Title: Methylcytosine dioxygenase TET3 (TET3) in Homo sapiens

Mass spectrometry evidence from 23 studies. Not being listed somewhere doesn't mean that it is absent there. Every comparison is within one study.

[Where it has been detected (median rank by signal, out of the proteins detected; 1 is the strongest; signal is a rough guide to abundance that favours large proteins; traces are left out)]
• lymphoma cell lines	#3400 of 9100 (1 study)
• SEM cells	#5100 of 8100 (1 study)
• mesenchymal stem cells	#5000 of 7500 (1 study)
• D283 Med cells	#6500 of 9600 (1 study)

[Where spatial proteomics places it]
• nucleus	NCI-H1568 cells, NCI-H727 cells

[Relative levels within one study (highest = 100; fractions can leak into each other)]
• LCC2 cells 100, MCF7 cells 79, HCC1954 cells 66, SK-BR-3 cells 63, down to HCC1569 cells 42

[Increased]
• primary B cells isolated from human peripheral blood and cultured | EBV infection (2 days) vs uninfected | 1.5× (n=3)
• primary B cells isolated from human peripheral blood and cultured | EBV infection (4 days) vs uninfected | 2.8× (n=3)
• primary B cells isolated from human peripheral blood and cultured | EBV infection (7 days) vs uninfected | 3.3× (n=3)
• primary B cells isolated from human peripheral blood and cultured | EBV infection (14 days) vs uninfected | 3.4× (n=3)
• primary B cells isolated from human peripheral blood and cultured | EBV infection (28 days) vs uninfected | 3× (n=3)
• human induced pluripotent stem cells 201B7 vs human dermal fibroblasts HDF1388 in culture | iPSC 201B7 vs parental dermal fibroblasts | quantified only in iPSC (n=3)
• human KOLF2.1J iPSCs differentiated into neurons in culture | day 7 of neuronal differentiation vs undifferentiated iPSCs | 1.6× (n=5)
• human KOLF2.1J iPSCs differentiated into neurons in culture | day 10 of neuronal differentiation vs undifferentiated iPSCs | 1.6× (n=5)
• human KOLF2.1J iPSCs differentiated into neurons in culture | day 14 of neuronal differentiation vs undifferentiated iPSCs | 1.8× (n=5)
• early-stage non-small cell lung cancer tumours | squamous cell carcinoma vs adenocarcinoma | 1.5× (n=32)
• early-stage non-small cell lung cancer tumours | large cell neuroendocrine carcinoma vs adenocarcinoma | 1.8× (n=10)
• retinoic acid-differentiated human SH-SY5Y neuroblastoma cells | BCH-HSP-C01 vs DMSO vehicle, in AP4B1 knockout cells | quantified only in KO C01 (n=6)

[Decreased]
• human HEK cells with inducible His-tagged AFG3L2 | doxycycline-induced AFG3L2 E408Q vs uninduced (DMSO) | 1.8× (n=5)
• human NCI-H660 cells | compound T (48 h) vs DMSO | quantified only in H660 DMSO (n=3)
• PMA-differentiated human THP-1 macrophages | MVA infection (12 h) vs mock-infected (12 h) | 2.1× (n=2)
• PMA-differentiated human THP-1 macrophages | MVA infection with cytosine arabinoside (12 h) vs mock-infected (12 h) | 2.1× (n=2)

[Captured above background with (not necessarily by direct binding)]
• RNA pull-downs from nuclear extract of human cultured cells | modified AMANZI A RNA pull-down vs sense control RNA pull-down | 2.2× (n=3)
• streptavidin pull-downs of biotinylated proteins from human HEK293 (Flp-In T-REx) cells expressing PSMA4-miniTurbo vs streptavidin pull-downs of biotinylated proteins from human HEK293 (Flp-In T-REx) cells expressing miniTurbo alone | PSMA4-miniTurbo pull-down vs miniTurbo-only control pull-down, both untreated | 3.6× (n=4)
• streptavidin pull-downs of biotinylated proteins from human HEK293T cells expressing miniTurbo fusions | ZNF746 miniTurbo pull-down (DMSO) vs NLS-miniTurbo control | quantified only in ZNF746 DMSO (n=3)

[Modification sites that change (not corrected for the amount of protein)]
• K1416 acetylation (O43151): human HAP1 cells | MS-275 (3 µM, 24 h) vs untreated | 1.5× lower (n=3)
• K1623 acetylation (O43151): human HAP1 cells | MS-275 (3 µM, 6 h) vs untreated | 1.3× lower (n=3)
• K1623 acetylation (O43151): human HAP1 cells | MS-275 (3 µM, 24 h) vs untreated | 2× lower (n=3)
• K487 acetylation (O43151): human HAP1 cells | MS-275 (3 µM, 24 h) vs untreated | 1.5× lower (n=3)
• K819 acetylation (O43151): human HAP1 cells | MS-275 (3 µM, 24 h) vs untreated | 1.6× lower (n=3)
• S687 phosphorylation (O43151): human BT-474 cells | 10% serum (10 min) vs untreated | 77× lower (n=4)
• S801 phosphorylation (O43151): human BT-474 cells | 10% serum (10 min) vs untreated | 2× lower (n=4)
• S801 phosphorylation (O43151): human NCI-H358 lung cancer cells | MRTX1257 (24 h) vs DMSO | 1.4× lower (n=4)
• S801 phosphorylation (O43151): human PANC-1 pancreatic carcinoma cells | vvDD-IL2 vaccinia virus infection vs mock | 1.6× lower (n=4)
• S801 phosphorylation (O43151): human pancreatic ductal adenocarcinoma cells | copanlisib plus subasumstat (24 h) vs vehicle control (24 h) | 1.9× lower (n=3)
• S801 phosphorylation (O43151): human SW837 colorectal cancer cells | MRTX1257 (24 h) vs DMSO | 1.4× lower (n=4)
• T792 phosphorylation (O43151): human BL-2 Burkitt lymphoma cells | 30 min anti-IgM stimulation vs unstimulated, both with DMSO solvent | 2.2× higher (n=2)
• T792 phosphorylation (O43151): human BT-474 cells | 10% serum (10 min) vs untreated | 2.7× higher (n=4)
• T792 phosphorylation (O43151): human PANC-1 pancreatic carcinoma cells | vvDD-IL2 vaccinia virus infection vs mock | 1.7× higher (n=4)
• T792 phosphorylation (O43151): human pancreatic ductal adenocarcinoma cells | copanlisib plus subasumstat (24 h) vs vehicle control (24 h) | 2× lower (n=3)
• Y1438 phosphorylation (O43151): human BT-474 cells | 10% serum (10 min) vs untreated | 32× higher (n=4)